== Homo sapiens GRB10-interacting GYF protein 1 (GIGYF1) ==

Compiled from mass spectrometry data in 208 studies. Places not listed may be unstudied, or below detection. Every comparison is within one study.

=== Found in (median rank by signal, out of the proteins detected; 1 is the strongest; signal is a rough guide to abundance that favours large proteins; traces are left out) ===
- DKFZ-BT40 cells | no. 1100 of 5600 (1 study)
- DKFZ-BT66 cells | no. 1300 of 5700 (1 study)
- NCI-H929 cells | no. 1600 of 8500 (1 study)
- GSC456 glioblastoma stem cells | no. 2400 of 7000 (1 study)
- embryoid bodies | no. 2500 of 7200 (1 study)
- foreskin fibroblasts | no. 2100 of 4900 (2 studies, 1200 to 3000)
- A549 cells (Homo sapiens with Influenza A virus) | no. 2900 of 8800 (2 studies, 2700 to 3200)
- stem cell-derived cerebral organoids | no. 2400 of 5600 (1 study)
- HT-1080 cells | no. 2700 of 6400 (2 studies, 2400 to 3100)
- JJN-3 cells | no. 3200 of 8400 (1 study)
- HCCLM3 cells | no. 2700 of 5800 (1 study)
- Panc 10.05 cells | no. 2600 of 5500 (1 study)
- iPSC-derived cardiomyocytes | no. 3800 of 11000 (1 study)
- HFFF2 cells (Homo sapiens with Human betaherpesvirus 5) | no. 3100 of 6800 (1 study)
- OCI-Ly1 cells | no. 3400 of 7900 (1 study)
- fibroblasts (Homo sapiens with human cytomegalovirus) | no. 3100 of 6600 (1 study)
- HCT116 cells | no. 4200 of 11000 (1 study)
- Kasumi-1 cells | no. 2600 of 4200 (1 study)
- RKO cells | no. 3400 of 7000 (5 studies, 1700 to 4100)
- induced pluripotent stem cells | no. 3600 of 7800 (12 studies, middle half 2600 to 4300)
- AML cells | no. 3400 of 6600 (1 study)
- NALM-6 cells | no. 3700 of 8100 (1 study)
- HFFF-TERT fibroblasts (Homo sapiens with Human betaherpesvirus 5) | no. 3700 of 7800 (1 study)
- A375 cells | no. 3700 of 7900 (2 studies, 1300 to 6100)
- MelJuSo cells | no. 3400 of 6700 (1 study)
- COR-L24 cells | no. 4000 of 8500 (1 study)
- MOLT-4 cells | no. 3100 of 5000 (1 study)
- embryonic stem cells | no. 3900 of 8100 (4 studies, 2100 to 4800)
- RC-K8 cells | no. 3900 of 7800 (1 study)
- germinal vesicle oocytes | no. 3400 of 6000 (1 study)
- HFF-1 cells (Homo sapiens with Human betaherpesvirus 5) | no. 3200 of 5100 (1 study)
- LM3 cells | no. 3200 of 5300 (1 study)
- DAOY cells | no. 3800 of 7000 (1 study)
- prefrontal cortex | no. 4300 of 8500 (1 study)
- A549 cells | no. 4000 of 7400 (9 studies, middle half 3700 to 4400)
- NT2-D1 cells | no. 3200 of 4800 (1 study)
- HFFF2 cells | no. 3800 of 6700 (1 study)
- 2-cell embryo | no. 3600 of 6100 (1 study)
- MM.1S cells | no. 4100 of 7600 (2 studies, 3900 to 4300)
- KBM-7 cells | no. 4100 of 7500 (1 study)
- head and neck squamous cell carcinoma tumor | no. 4500 of 9200 (1 study)
- fibroblasts | no. 4000 of 7300 (1 study)
- cancer cell lines | no. 4000 of 7300 (1 study)
- THP-1 cells | no. 3600 of 5700 (2 studies, 2800 to 4400)
- T-REx-293 cells | no. 4500 of 8900 (1 study)
- dermal fibroblasts | no. 3900 of 6700 (2 studies, 3000 to 4900)
- fibroblasts (Homo sapiens with Murine respirovirus) | no. 4100 of 7300 (1 study)
- HFFF-TERT fibroblasts (Homo sapiens with human cytomegalovirus) | no. 3600 of 5800 (1 study)
- hESC-derived organoids | no. 4100 of 7200 (1 study)
- Hs 578T cells | no. 3600 of 5500 (1 study)
- K562 cells | no. 4100 of 7000 (7 studies, 2100 to 5100)
- 1321N1 cells | no. 5100 of 11000 (1 study)
- valve interstitial cells | no. 4300 of 7600 (1 study)
- mammary xenograft tumor (Homo sapiens with Mus musculus) | no. 4500 of 8100 (1 study)
- MIA PaCa-2 cells | no. 4100 of 6900 (2 studies, 4000 to 4200)
- dermal microvascular endothelial cells | no. 4000 of 6500 (1 study)
- SW1990 cells | no. 4200 of 7000 (1 study)
- SW480 cells | no. 4500 of 7900 (5 studies, 2400 to 5700)
- neural progenitor cells | no. 4400 of 7500 (2 studies, 3800 to 4900)
- MCF7 cells | no. 4600 of 8300 (5 studies, 3600 to 5400)
- A549-ACE2 cells | no. 4100 of 6300 (1 study)
- LX-2 cells | no. 4400 of 7300 (2 studies, 4100 to 4700)
- SK-MEL-28 cells | no. 5400 of 11000 (1 study)
- Ramos cells | no. 4300 of 6800 (1 study)
- A549-ACE2 cells (Homo sapiens with Severe acute respiratory syndrome coronavirus 2) | no. 4100 of 6300 (1 study)
- LNCaP AI cells | no. 4300 of 6700 (1 study)
- heart left ventricle | no. 4300 of 6800 (2 studies, 3300 to 5400)
- 1BR3-hTERT cells | no. 4500 of 7400 (1 study)
- trophectoderm-like cells | no. 4900 of 8600 (1 study)
- iPSC-derived neural cells | no. 4800 of 8300 (1 study)
- Flp-In T-REx 293 cells | no. 4900 of 8300 (1 study)
- umbilical vein endothelial cells | no. 4400 of 6500 (1 study)
- cervical squamous cell carcinoma cells | no. 4300 of 6300 (1 study)
- EBC-1 cells | no. 4600 of 7100 (1 study)
- BT-474 cells | no. 4700 of 7300 (2 studies, 3100 to 6200)
- iPSC-derived macrophages | no. 5200 of 9100 (1 study)
- HEK293 cells | no. 5000 of 8200 (9 studies, middle half 3700 to 5200)
- HFF-1 cells | no. 4700 of 7200 (2 studies, 3600 to 5800)
- SUM159PT cells | no. 4700 of 7200 (1 study)
- U2OS cells | no. 4900 of 7800 (4 studies, 4400 to 6600)
- lymphoma cell lines | no. 5300 of 9100 (1 study)
- LS180 cells | no. 5800 of 11000 (1 study)
- synovial membrane | no. 4700 of 7000 (1 study)
- prostate cancer organoids | no. 4700 of 7100 (1 study)
- A549-hACE2 cells | no. 4600 of 6700 (1 study)
- LM2 cells | no. 4800 of 7100 (1 study)
- 22Rv1 cells | no. 4800 of 7300 (1 study)
- HMC3 cells | no. 5100 of 8200 (1 study)
- PC-3 cells | no. 4900 of 7500 (2 studies, 4600 to 5200)
- BT-549 cells | no. 4700 of 7000 (1 study)
- medulloblastoma | no. 5000 of 7700 (2 studies, 4600 to 5400)
- lung | no. 5600 of 9800 (2 studies, 5500 to 5800)
- SEM cells | no. 5200 of 8100 (1 study)
- SH-SY5Y cells | no. 5100 of 8000 (8 studies, middle half 4400 to 5400)
- A-498 cells | no. 4900 of 7400 (1 study)
- Merkel cell carcinoma xenograft tumor (Homo sapiens with Mus musculus) | no. 6000 of 11000 (1 study)
- HEK293T cells | no. 5100 of 7600 (4 studies, 1100 to 6900)
- HT-29 cells | no. 5300 of 8300 (2 studies, 3800 to 6800)
- U-87 MG cells | no. 5000 of 7400 (1 study)
- TT cells | no. 5300 of 8100 (1 study)
- VCaP cells | no. 5000 of 7100 (1 study)
- MDA-MB-231 cells | no. 5400 of 8200 (6 studies, 2300 to 6600)
- iPSC-derived neuronal cells | no. 5200 of 7600 (1 study)
- T-ALL cells | no. 5200 of 7500 (1 study)
- MDA-MB-468 cells | no. 6300 of 11000 (1 study)
- medulloblastoma tumor | no. 5500 of 8300 (1 study)
- NB1 cells | no. 5500 of 8300 (2 studies, 4500 to 6600)
- kidney tubular epithelial cells | no. 5800 of 9200 (1 study)
- Huh7 cells | no. 6200 of 10000 (2 studies)
- ARPE-19 cells | no. 5600 of 8300 (1 study)
- kidney endothelial cells | no. 5700 of 8500 (1 study)
- SW620 cells | no. 5500 of 7900 (1 study)
- liver endothelial cells | no. 5700 of 8400 (1 study)
- lung endothelial cells | no. 5800 of 8500 (1 study)
- ovarian tumor | no. 6000 of 8900 (1 study)
- cardiac endothelial cells | no. 5800 of 8400 (1 study)
- PSN1 cells | no. 6000 of 8900 (1 study)
- aortic endothelial cells | no. 5900 of 8600 (1 study)
- D283 Med cells | no. 6500 of 9600 (1 study)
- colorectal tumor | no. 6600 of 10000 (1 study)

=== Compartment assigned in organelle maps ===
- cytosol, including cytoskeleton | HCC827 cells, MCF7 cells, NCI-H322 cells
- cytosol | SGBS preadipocytes, A549 cells

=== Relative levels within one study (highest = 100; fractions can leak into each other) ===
- haematopoietic and lymphoid cancer cell lines 100, large intestine cancer cell lines 75, skin cancer cell lines 70, stomach cancer cell lines 66, down to biliary tract cancer cell lines 34
- SUM185PE cells 100, MDA-MB-231 cells 35, BT-549 cells 33, MDA-MB-468 cells 32, down to MDA-MB-453 cells 26
- induced pluripotent stem cells 100, embryoid bodies 59, foreskin fibroblasts 50
- induced pluripotent stem cells 100, RKO cells 81, HT-29 cells 28
- COR-L24 cells 100, TT cells 38
- Panc 10.05 cells 100, SW1990 cells 36, MIA PaCa-2 cells 26, AsPC-1 cells 24, down to HPAC cells 15

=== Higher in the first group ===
- SARS-CoV infection vs mock, both vehicle-treated [primary normal human bronchial epithelial cells (NHBE) grown in culture]: 1.8-fold (n=6)
- Torin vs DMSO [cultured human cells (FamC set)]: 1.5-fold (n=4)
- Torin vs DMSO [cultured human cells (FamB set)]: 1.3-fold (n=4)
- LIN28B siRNA vs non-targeting control siRNA [human Daoy medulloblastoma cells]: 1.7-fold (n=3)
- auxin-induced UPF1 depletion (24 h) vs DMSO [human HCT116 cells with auxin-inducible degron-tagged UPF1]: 1.6-fold (n=4)
- COX6B1 knockout vs wild type [human HEK293 cells]: 1.5-fold (n=3)
- MG132 (from 2 h after infection) vs no MG132, in vaccinia virus infection at 12 h [human HFFF-TERT fibroblasts]: 1.5-fold (n=3)
- miR-940 overexpression vs control pre-miR transfection [human HT-1080 fibrosarcoma cells]: 1.6-fold (n=4)
- iPSC 201B7 vs parental dermal fibroblasts [human induced pluripotent stem cells 201B7 vs human dermal fibroblasts HDF1388 in culture]: 1.6-fold (n=3)
- differentiation day 1 (24 h) vs proliferating myoblasts (day -1) [immortalized human KM155C25 skeletal muscle satellite cells]: 1.3-fold (n=3)
- long-term estrogen-deprived (LTED) vs parental, both serum-starved and unstimulated [human MCF7 breast cancer cells]: 1.6-fold (n=3)
- PC3 prostate cancer cells vs benign RWPE-1 cells, both in MEM [human PC3 prostate cancer cells vs human RWPE-1 benign prostate epithelial cells]: 1.8-fold (n=3)

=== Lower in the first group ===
- CR-1-31-B (10 nM, 36 h) vs DMSO [human A375 melanoma cells]: quantified only in A375 DMSO (n=4)
- EBV infection (7 days) vs uninfected [primary B cells isolated from human peripheral blood and cultured]: 1.5-fold (n=3)
- EBV infection (14 days) vs uninfected [primary B cells isolated from human peripheral blood and cultured]: 1.7-fold (n=3)
- EBV infection (28 days) vs uninfected [primary B cells isolated from human peripheral blood and cultured]: 1.7-fold (n=3)
- STBD1 siRNA knockdown vs control siRNA [human clear cell renal cell carcinoma (ccRCC) cell line cells]: 2.2-fold (n=3)
- cortical organoids (IDMA medium) vs undifferentiated iPSCs [10-week cortical organoids differentiated from human induced pluripotent stem cells vs human induced pluripotent stem cells (UCLiOO017-A-1 line)]: quantified only in iPSC (n=3)
- covalent PIN1 inhibitor CL71 vs DMSO [cultured human cells]: 1.3-fold (n=2)
- conversion into adipocyte-like cells vs non-converted fibroblasts [normal human dermal fibroblasts cultured in vitro]: quantified only in Fibroblasts (n=6)
- embryoid bodies vs iPSCs [embryoid bodies differentiated from human hi12 iPSCs vs human hi12 induced pluripotent stem cells]: 1.7-fold (n=3)
- MG132 vs DMSO in cysteine-free medium [human HEK293T cells]: 1.6-fold (n=4)
- narciclasine (24 h) vs DMSO [human HMC3 microglial cells]: 1.8-fold (n=3)
- DMAG-17 (3 days) vs untreated [proliferative early-passage human IMR90 lung fibroblasts]: 1.6-fold (n=3)
- Ngn2-induced neurons (18 days) vs hiPSCs [human hiPSC-derived Ngn2-induced neurons vs human hiPSCs]: 2.1-fold (n=2)
- day 1 vs day 0 of neuronal differentiation [H9 human embryonic stem cells differentiating into induced neurons by NGN2 induction]: 1.4-fold (n=2)
- day 2 vs day 0 of neuronal differentiation [H9 human embryonic stem cells differentiating into induced neurons by NGN2 induction]: 1.9-fold (n=2)
- day 4 vs day 0 of neuronal differentiation [H9 human embryonic stem cells differentiating into induced neurons by NGN2 induction]: 1.7-fold (n=2)
- day 6 vs day 0 of neuronal differentiation [H9 human embryonic stem cells differentiating into induced neurons by NGN2 induction]: 1.8-fold (n=2); this study has 3 more such comparisons
- day 14 of neuronal induction vs undifferentiated iPSCs [human iPSC-derived cells carrying doxycycline-inducible NGN2, cultured feeder-free]: 1.8-fold (n=3)
- day 17 of differentiation vs day 0 [human induced pluripotent stem cells differentiated into keratinocytes in culture]: 2.6-fold (n=5)
- day 3 of neuronal differentiation vs undifferentiated iPSCs [human KOLF2.1J iPSCs differentiated into neurons in culture]: 2.2-fold (n=5)
- day 7 of neuronal differentiation vs undifferentiated iPSCs [human KOLF2.1J iPSCs differentiated into neurons in culture]: 2.8-fold (n=5)
- day 10 of neuronal differentiation vs undifferentiated iPSCs [human KOLF2.1J iPSCs differentiated into neurons in culture]: 2.9-fold (n=5)
- day 14 of neuronal differentiation vs undifferentiated iPSCs [human KOLF2.1J iPSCs differentiated into neurons in culture]: 3.1-fold (n=5); this study has 2 more such comparisons
- day 1 vs day 0 of doxycycline-induced NGN3 differentiation [human NGN3-inducible iPSC-derived neurons (NGN3m line) differentiated in culture]: 2-fold (n=3)
- day 3 vs day 0 of doxycycline-induced NGN3 differentiation [human NGN3-inducible iPSC-derived neurons (NGN3m line) differentiated in culture]: 2.2-fold (n=3)
- day 4 of differentiation vs day 0 iPSCs [human Ff-I01 iPSCs differentiated into hepatocyte-like cells in 2D culture]: 1.4-fold (n=2)
- day 7 of differentiation vs day 0 iPSCs [human Ff-I01 iPSCs differentiated into hepatocyte-like cells in 2D culture]: 1.4-fold (n=3)
- day 11 of differentiation vs day 0 iPSCs [human Ff-I01 iPSCs differentiated into hepatocyte-like cells in 2D culture]: 1.5-fold (n=3)
- day 13 of differentiation vs day 0 iPSCs [human Ff-I01 iPSCs differentiated into hepatocyte-like cells in 2D culture]: 2.1-fold (n=3); this study has 2 more such comparisons
- CTL019 CAR-T cells (3 days) vs no CAR-T cells, non-targeting control [human JeKo-1 mantle cell lymphoma cells with CRISPR activation]: 2.8-fold (n=3)
- CDS2 knockout vs control sgRNA [human K562 leukemia cells]: 1.8-fold (n=4)
- PRLX-93936 (500 nM, 10 h) vs DMSO [human PANC-1 pancreatic cancer cells]: 1.6-fold (n=3)
- FT671 vs DMSO, undifferentiated [human SH-SY5Y neuroblastoma cells]: 1.9-fold (n=3)
- 8 days vs 0 min of differentiation [human pluripotent stem cells differentiating into cerebral organoids]: 1.4-fold (n=4)
- MVA infection (12 h) vs mock-infected (12 h) [PMA-differentiated human THP-1 macrophages]: 1.4-fold (n=2)
- MVA infection with cytosine arabinoside (12 h) vs mock-infected (12 h) [PMA-differentiated human THP-1 macrophages]: 1.4-fold (n=2)
- 2% DMSO vs N2B27 medium without DMSO [human naive pluripotent stem cells differentiated in 2D culture toward trophectoderm]: 1.5-fold
- DON vs untreated [human U1 promonocytic cells latently infected with HIV-1]: 1.5-fold (n=3)
- DON plus prostratin vs untreated [human U1 promonocytic cells latently infected with HIV-1]: 1.5-fold (n=3)
- DON vs untreated [human U937 promonocytic cells]: 1.3-fold (n=3)

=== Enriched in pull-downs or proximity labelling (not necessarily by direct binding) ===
- RNA1.2 sense probe vs antisense probe [lncRNA RAP-MS pull-downs from human foreskin fibroblasts lytically infected with HCMV Toledo]: quantified only in RNA1.2 sense (n=2)
- RNA4.9 sense probe vs antisense probe [lncRNA RAP-MS pull-downs from human foreskin fibroblasts lytically infected with HCMV Toledo]: quantified only in RNA4.9 sense (n=2)
- wild-type TTP-APEX2 pull-down vs GFP-APEX2 pull-down [streptavidin pull-downs of APEX2-labelled proteins from human HEK293 cells expressing APEX2-fused constructs]: 7.4-fold (n=3)
- HA-miniTurboID-DPP9 pull-down vs DPP9 knockout cells without bait [streptavidin pull-downs of biotinylated proteins from human HEK293 DPP9 knockout Flp-In T-REx cells]: quantified only in mTB-DPP9 bait (n=3)
- GFP-TRIB3 pull-down vs GFP alone [anti-GFP pull-downs from human HEK293T cells transiently expressing GFP-fusion proteins]: 10-fold (n=3)
- GFP-TRIB3 C-terminal deletion pull-down vs GFP alone [anti-GFP pull-downs from human HEK293T cells transiently expressing GFP-fusion proteins]: 11-fold (n=3)
- wild-type ZFP36L1-APEX2 pull-down vs GFP-APEX2 control [streptavidin pull-downs of APEX2-labelled proteins from human HEK293T cells expressing APEX2 fusion constructs]: 5-fold (n=3)
- GFP-WDFY2 pull-down vs GFP alone [GFP-Trap pull-downs from human hTERT-RPE1 cells stably expressing GFP-WDFY2 vs GFP-Trap pull-downs from human hTERT-RPE1 cells stably expressing GFP]: quantified only in GFP-WDFY2 (n=3)
- AS25 monobody pull-down vs HA4 Y87A control monobody pull-down [streptavidin pull-downs with biotinylated monobodies from human K562 cell lysate]: 3.9-fold (n=3)
- IRF9-TurboID vs TurboID-GFP, both with IFN-α2 for 120 min [streptavidin pull-downs of biotinylated proteins from human MRC-5/hTERT lung fibroblasts expressing TurboID fusions]: 9.8-fold (n=3)
- MX2-TurboID fusion vs TurboID released from MX2 (T2A control), no interferon [streptavidin pull-downs of biotinylated proteins from human U87-MG cells expressing doxycycline-induced MX2 constructs with TurboID]: quantified only in MX2 -IFN (n=4)
- MX2-TurboID fusion vs TurboID released from MX2 (T2A control), both infected with HSV-1 [streptavidin pull-downs of biotinylated proteins from human U87-MG cells expressing doxycycline-induced MX2 constructs with TurboID]: quantified only in MX2 HSV-1 (n=4)

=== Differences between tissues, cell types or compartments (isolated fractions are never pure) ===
- nucleus vs cytosol, resting cells [Homo sapiens CD4+ T cells]: 2.2-fold lower (n=3)
- fibroblasts vs iPSCs [Homo sapiens]: 1.9-fold lower (n=3)
- HT-29 cells vs iPSCs [Homo sapiens]: 3.3-fold lower (n=3)
- nucleus vs cytosol [human neural stem cells]: 1.8-fold lower (n=4)

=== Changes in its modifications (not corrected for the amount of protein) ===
- S137 phosphorylation (O75420): HBSS starvation (1 h) vs fed DMEM [human A549 cells]: 7.5-fold higher (n=6)
- S137 phosphorylation (O75420): 10% serum (10 min) vs untreated [human BT-474 cells]: 4.5-fold lower (n=4)
- S137 phosphorylation (O75420): VEGFA (15 min) vs untreated [human coronary artery endothelial cells in culture]: 2.3-fold lower (n=4)
- S137 phosphorylation (O75420): 10% serum (10 min) vs untreated [human DLD-1 cells]: 3.9-fold lower (n=4)
- S137 phosphorylation (O75420): 10% serum (10 min) vs untreated [human MIA PaCa-2 cells]: 1.6-fold lower (n=4)
- S137 phosphorylation (O75420): DYRK1A(WT)-SFB overexpression vs parental [human RPE-1 retinal pigment epithelial cells]: 1.5-fold lower (n=4)
- S137 phosphorylation (O75420): kinase-dead DYRK1A(K188R)-SFB vs wild-type DYRK1A-SFB overexpression [human RPE-1 retinal pigment epithelial cells]: 1.5-fold higher (n=4)
- S137 phosphorylation (O75420): LB-100 (4 µM, 12 h) vs untreated [human SW-480 colorectal adenocarcinoma cells]: 1.8-fold higher (n=4)
- S148 phosphorylation (O75420): 10% serum (10 min) vs untreated [human BT-474 cells]: 1.6-fold higher (n=4)
- S148 phosphorylation (O75420): 4 days vs 0 min of differentiation [human pluripotent stem cells differentiating into cerebral organoids]: 1.7-fold lower (n=4)
- S157 phosphorylation (O75420): HBSS starvation (1 h) vs fed DMEM [human A549 cells]: 3.1-fold higher (n=6)
- S157 phosphorylation (O75420): bFGF (50 ng/ml, 5 min) vs PBS, both with DMSO pretreatment [human D425 medulloblastoma cells]: 1.4-fold higher (n=3)
- S157 phosphorylation (O75420): bFGF (50 ng/ml, 5 min) vs PBS, both with Prostetin pretreatment [human D425 medulloblastoma cells]: 1.3-fold higher (n=3)
- S157 phosphorylation (O75420): 14H SGK inhibitor vs DMSO, both with IGF1 [human HEK293 cells]: 1.7-fold higher (n=3)
- S157 phosphorylation (O75420): USP7 inhibitor (2 h) vs untreated [human retinal pigment epithelial cells]: 1.3-fold higher (n=3)
- S157 phosphorylation (O75420): DYRK1A(WT)-SFB overexpression vs parental [human RPE-1 retinal pigment epithelial cells]: 2.1-fold lower (n=4)
- S157 phosphorylation (O75420): kinase-dead DYRK1A(K188R)-SFB vs wild-type DYRK1A-SFB overexpression [human RPE-1 retinal pigment epithelial cells]: 2-fold higher (n=4)
- S157 phosphorylation (O75420): 2 µM rosiglitazone vs solvent control [differentiated human SGBS adipocytes at day 12]: 1.6-fold higher (n=4)
- S157 phosphorylation (O75420): differentiated adipocytes (solvent) vs preadipocytes [differentiated human SGBS adipocytes at day 12 vs human SGBS preadipocytes]: 5-fold lower (n=4)
- S157 phosphorylation (O75420): hypertonic shock for 5 min vs untreated control [human WTC11 induced pluripotent stem cells in pluripotency medium]: 8-fold higher (n=4)
- S230 phosphorylation (O75420): MRTX1257 (24 h) vs DMSO [human NCI-H358 lung cancer cells]: 1.4-fold higher (n=4)
- S230 phosphorylation (O75420): cisplatin for 24 h vs untreated, V5-CT45 cells [human OVCAR5 ovarian cancer cells]: 3.2-fold lower (n=4)
- S230 phosphorylation (O75420): DYRK1A(WT)-SFB overexpression vs parental [human RPE-1 retinal pigment epithelial cells]: 1.9-fold lower (n=4)
- S230 phosphorylation (O75420): kinase-dead DYRK1A(K188R)-SFB vs wild-type DYRK1A-SFB overexpression [human RPE-1 retinal pigment epithelial cells]: 1.5-fold higher (n=4)
- S230 phosphorylation (O75420): 8 days vs 0 min of differentiation [human pluripotent stem cells differentiating into cerebral organoids]: 1.6-fold lower (n=4)
- S237 phosphorylation (O75420): bFGF (50 ng/ml, 5 min) vs PBS, both with DMSO pretreatment [human D425 medulloblastoma cells]: 1.5-fold higher (n=3)
- S237 phosphorylation (O75420): bFGF (50 ng/ml, 5 min) vs PBS, both with Prostetin pretreatment [human D425 medulloblastoma cells]: 1.5-fold higher (n=3)
- S237 phosphorylation (O75420): 8 days vs 0 min of differentiation [human pluripotent stem cells differentiating into cerebral organoids]: 2-fold lower (n=4)
- S24 phosphorylation (O75420): orthochromatic stage vs polychromatophilic stage [FACS-sorted erythroid cells from in vitro differentiation of human CD34+ hematopoietic stem and progenitor cells]: 1.9-fold lower (n=4)
- S24 phosphorylation (O75420): DYRK1B-SFB overexpression (doxycycline, 36 h) vs DYRK1B control line [human RPE1 epithelial cells]: 1.9-fold higher (n=2)
- S24 phosphorylation (O75420): SCF (8 min) vs untreated [human skin-derived mast cells cultured from skin]: quantified only in SCF 8 min (n=3)
- S24 phosphorylation (O75420): SCF (30 min) vs untreated [human skin-derived mast cells cultured from skin]: quantified only in SCF 30 min (n=3)
- S24 phosphorylation (O75420): SCF (8 min) vs untreated [human skin-derived mast cells cultured from foreskin tissue]: quantified only in SCF 8 min (n=3)
- S24 phosphorylation (O75420): SCF (30 min) vs untreated [human skin-derived mast cells cultured from foreskin tissue]: quantified only in SCF 30 min (n=3)
- S24 phosphorylation (O75420): 4 days vs 0 min of differentiation [human pluripotent stem cells differentiating into cerebral organoids]: 1.4-fold lower (n=4)
- S24 phosphorylation (O75420): 8 days vs 0 min of differentiation [human pluripotent stem cells differentiating into cerebral organoids]: 1.4-fold lower (n=4)
- S24 and/or S28 phosphorylation (O75420): USP7 inhibitor (2 h) vs untreated [human retinal pigment epithelial cells]: 1.3-fold higher (n=3)
- S24 and/or S28 phosphorylation (O75420): USP7 inhibitor (4 h) vs untreated [human retinal pigment epithelial cells]: 1.4-fold higher (n=2)
- S28 phosphorylation (O75420): 10% serum (10 min) vs untreated [human BT-474 cells]: 1.9-fold higher (n=4)
- S28 phosphorylation (O75420): 10% serum (10 min) vs untreated [human cardiac myocytes (HCM) in culture]: 2.1-fold higher (n=4)
- S28 phosphorylation (O75420): bFGF (50 ng/ml, 5 min) vs PBS, both with Prostetin pretreatment [human D425 medulloblastoma cells]: 1.3-fold higher (n=3)
- S28 phosphorylation (O75420): 10% serum (10 min) vs untreated [human DLD-1 cells]: 2.1-fold higher (n=4)
- S28 phosphorylation (O75420): orthochromatic stage vs polychromatophilic stage [FACS-sorted erythroid cells from in vitro differentiation of human CD34+ hematopoietic stem and progenitor cells]: 1.9-fold lower (n=4)
- S28 phosphorylation (O75420): 10% serum (10 min) vs untreated [human HepG2 cells]: 3.1-fold higher (n=4)
- S28 phosphorylation (O75420): 10% serum (10 min) vs untreated [human ML-1 cells]: 2.6-fold higher (n=4)
- S406 phosphorylation (O75420): 30 min anti-IgM stimulation vs unstimulated, both with DMSO solvent [human BL-2 Burkitt lymphoma cells]: 1.3-fold higher (n=2)
- S406 phosphorylation (O75420): 10% serum (10 min) vs untreated [human cardiac myocytes (HCM) in culture]: 28-fold higher (n=4)
- S406 phosphorylation (O75420): kinase-dead DYRK1A(K188R)-SFB vs wild-type DYRK1A-SFB overexpression [human RPE-1 retinal pigment epithelial cells]: 1.4-fold higher (n=4)
- S406 phosphorylation (O75420): 8 days vs 0 min of differentiation [human pluripotent stem cells differentiating into cerebral organoids]: 1.5-fold lower (n=4)
- S538 phosphorylation (O75420): 10% serum (10 min) vs untreated [human cardiac myocytes (HCM) in culture]: 2.3-fold lower (n=4)
- S538 phosphorylation (O75420): 10% serum (10 min) vs untreated [human HaCaT cells]: 1.6-fold lower (n=4)
- S538 phosphorylation (O75420): 10% serum (10 min) vs untreated [human ML-1 cells]: 2-fold lower (n=4)
- S538 phosphorylation (O75420): DYRK1B-SFB overexpression (doxycycline, 36 h) vs DYRK1B control line [human RPE1 epithelial cells]: 2.7-fold higher (n=2)
- S538 phosphorylation (O75420): kinase-dead DYRK1A(K188R)-SFB vs wild-type DYRK1A-SFB overexpression [human RPE-1 retinal pigment epithelial cells]: 1.4-fold lower (n=4)
- S638 phosphorylation (O75420): HBSS starvation (1 h) vs fed DMEM [human A549 cells]: 3.7-fold higher (n=6)
- S638 phosphorylation (O75420): CRP-XL (10 µg/ml, 5 min) vs resting [washed blood platelets from healthy adult volunteers]: 1.3-fold higher (n=5)
- S638 phosphorylation (O75420): 10% serum (10 min) vs untreated [human cardiac myocytes (HCM) in culture]: 1.6-fold higher (n=4)
- S638 phosphorylation (O75420): VEGFA (5 min) vs untreated [human coronary artery endothelial cells in culture]: 3.1-fold higher (n=4)
- S638 phosphorylation (O75420): VEGFA (15 min) vs untreated [human coronary artery endothelial cells in culture]: 4.7-fold higher (n=4)
- S638 phosphorylation (O75420): 10% serum (10 min) vs untreated [human DLD-1 cells]: 1.5-fold higher (n=4)
- S638 phosphorylation (O75420): 10% serum (10 min) vs untreated [human HaCaT cells]: 3.3-fold higher (n=4)
- S638 phosphorylation (O75420): Salmonella infection (30 min) vs uninfected [human HCT116 cells]: 1.6-fold higher (n=3)
- S638 phosphorylation (O75420): 14H SGK inhibitor vs DMSO, both with IGF1 [human HEK293 cells]: 1.5-fold higher (n=3)
- S638 phosphorylation (O75420): 10% serum (10 min) vs untreated [human MIA PaCa-2 cells]: 1.6-fold higher (n=4)
- S638 phosphorylation (O75420): 10% serum (10 min) vs untreated [human ML-1 cells]: 2.2-fold higher (n=4)
- S638 phosphorylation (O75420): cisplatin for 24 h vs untreated, V5-CT45 cells [human OVCAR5 ovarian cancer cells]: 2.3-fold lower (n=4)
- S638 phosphorylation (O75420): SCF (8 min) vs untreated [human skin-derived mast cells cultured from skin]: 2.7-fold higher (n=3)
- S638 phosphorylation (O75420): SCF (30 min) vs untreated [human skin-derived mast cells cultured from skin]: 2.5-fold higher (n=3)
- S638 phosphorylation (O75420): SCF (8 min) vs untreated [human skin-derived mast cells cultured from foreskin tissue]: 2.7-fold higher (n=3)
- S638 phosphorylation (O75420): SCF (30 min) vs untreated [human skin-derived mast cells cultured from foreskin tissue]: 2.5-fold higher (n=3)
- S756 phosphorylation (O75420): 10% serum (10 min) vs untreated [human DLD-1 cells]: 1.6-fold higher (n=4)
- S862 phosphorylation (O75420): 10% serum (10 min) vs untreated [human cardiac myocytes (HCM) in culture]: 1.6-fold higher (n=4)
- S862 phosphorylation (O75420): 10% serum (10 min) vs untreated [human HaCaT cells]: 15-fold higher (n=4)
- S862 phosphorylation (O75420): 10% serum (10 min) vs untreated [human ML-1 cells]: 2.7-fold higher (n=4)
- S862 phosphorylation (O75420): 2 µM rosiglitazone vs solvent control [differentiated human SGBS adipocytes at day 12]: 3.1-fold lower (n=4)
- S862 phosphorylation (O75420): differentiated adipocytes (solvent) vs preadipocytes [differentiated human SGBS adipocytes at day 12 vs human SGBS preadipocytes]: 2.2-fold higher (n=4)
- Y935 phosphotyrosine (O75420): BTK L528W vs wild-type BTK, both DMSO-treated [human TMD8 lymphoma cells expressing BTK]: 2-fold lower (n=2)
- Y935 phosphotyrosine (O75420): pirtobrutinib vs DMSO in wild-type BTK cells [human TMD8 lymphoma cells expressing BTK]: 1.8-fold lower (n=2)
- Y935 phosphotyrosine (O75420): pirtobrutinib vs DMSO in BTK L528W cells [human TMD8 lymphoma cells expressing BTK]: 2.5-fold lower (n=3)